## TG 22:4_34:3

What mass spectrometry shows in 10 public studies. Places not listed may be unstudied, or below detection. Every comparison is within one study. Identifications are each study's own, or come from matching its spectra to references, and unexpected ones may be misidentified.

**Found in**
- blood plasma (Homo sapiens) — 3 studies
- liver (Mus musculus) — 2 studies
- blood serum (Homo sapiens) — 1 study
- umbilical cord blood plasma (Homo sapiens) — 1 study
- liver tumor (Mus musculus) — 1 study
- white adipose tissue (Myotis lucifugus) — 1 study

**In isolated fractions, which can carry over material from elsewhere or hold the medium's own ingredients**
- SH-SY5Y cells, endolysosomes (Homo sapiens) — 1 study

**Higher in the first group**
- TLR2 ligand (48 h) vs no ligand, both preloaded with acetylated LDL — bone marrow-derived macrophages from male C57BL/6J mice — 1.9× (n=4)
- TLR3 ligand (48 h) vs no ligand, both preloaded with acetylated LDL — bone marrow-derived macrophages from male C57BL/6J mice — 5.8× (n=4)
- TLR4 ligand (48 h) vs no ligand, both preloaded with acetylated LDL — bone marrow-derived macrophages from male C57BL/6J mice — 8.3× (n=4)
- TLR7 ligand (48 h) vs no ligand, both preloaded with acetylated LDL — bone marrow-derived macrophages from male C57BL/6J mice — 7.8× (n=4)
- TLR9 ligand (48 h) vs no ligand, both preloaded with acetylated LDL — bone marrow-derived macrophages from male C57BL/6J mice — 1.6× (n=4)
- high fat diet vs control diet, both PBS injected — liver of adult male C57BL/6N mice — 7.7× (n=4)